# Mus musculus Actrt3 (Actin-related protein T3)

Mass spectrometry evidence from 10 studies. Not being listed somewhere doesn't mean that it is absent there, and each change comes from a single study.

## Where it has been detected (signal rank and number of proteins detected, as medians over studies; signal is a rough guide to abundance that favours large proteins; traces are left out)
• sperm  #1800 of 4600 (2 studies, 1200 to 2300)
• testis  #2100 of 5500 (4 studies, 1100 to 2500)
• round spermatids  #3800 of 6100 (2 studies, 2900 to 4700)

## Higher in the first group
• DSS colitis day 80 vs healthy [decellularized extracellular matrix of colon from mice]: quantified only in DSS day 80 (n=5)
• round spermatids vs late diplotene spermatocytes [sorted male germ cells from mouse testis]: quantified only in Round spermatids (n=3)
• zygotene vs leptotene spermatocytes [sorted male germ cells from mouse testis]: quantified only in Zygotene (n=3)

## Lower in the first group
• Mov10l1 conditional knockout vs littermate control [testes of adult mice]: 19-fold (n=5)
• NHWD870 (4 mg/kg, 3 weeks) vs untreated [testis of six-week-old male C57 mice]: 1.4-fold (n=3)